Title: Sus scrofa Mitochondrial import inner membrane translocase subunit (TIMM8B)

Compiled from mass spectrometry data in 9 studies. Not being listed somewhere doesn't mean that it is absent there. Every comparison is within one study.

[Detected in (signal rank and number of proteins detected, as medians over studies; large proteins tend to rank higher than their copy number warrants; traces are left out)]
left ventricle: no. 1300 of 5000 (1 study)
right atrium: no. 1300 of 5200 (1 study)
fermented sausage (Sus scrofa with Lactococcus lactis): no. 880 of 1900 (1 study)
liver: no. 1600 of 5600 (1 study)
right ventricle: no. 1500 of 5000 (1 study)
skeletal muscle: no. 1200 of 3000 (1 study)
left atrium: no. 1600 of 5200 (1 study)
pancreatic ductal organoids: no. 2100 of 8300 (1 study)
pancreas: no. 2300 of 6500 (2 studies, 2100 to 2500)
longissimus dorsi muscle: no. 2500 of 5100 (1 study)
anterior pituitary cells: no. 4100 of 6400 (1 study)

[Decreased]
skeletal muscle (tibialis cranialis) of 3.5-month-old pigs; Duchenne muscular dystrophy model (DMD exon 52 deletion) vs wild type: 1.6x (n=3)